# PG 16:1_16:1

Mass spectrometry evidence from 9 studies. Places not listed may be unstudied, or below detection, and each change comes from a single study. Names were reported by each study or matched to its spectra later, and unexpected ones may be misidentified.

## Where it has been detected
- liver (Mus musculus) | 2 studies
- head (Drosophila melanogaster) | 1 study
- A549 cells (Homo sapiens) | 1 study
- A549 cells (Homo sapiens with Rickettsia parkeri) | 1 study
- HCT116 spheroids (Homo sapiens) | 1 study
- HT-29 spheroids (Homo sapiens) | 1 study
- MIA PaCa-2 cells (Homo sapiens) | 1 study
- liver tumor (Mus musculus) | 1 study
- cultured cells (Mycoplasma mycoides) | 1 study
- leaf (Ocimum basilicum) | 1 study

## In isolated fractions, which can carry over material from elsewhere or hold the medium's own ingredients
- skeletal muscle, mitochondria (Mus musculus) | 1 study

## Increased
- human HCT 116 colorectal cancer spheroids; cerulenin (IC50, 48 h) vs control: 1.7-fold (n=5)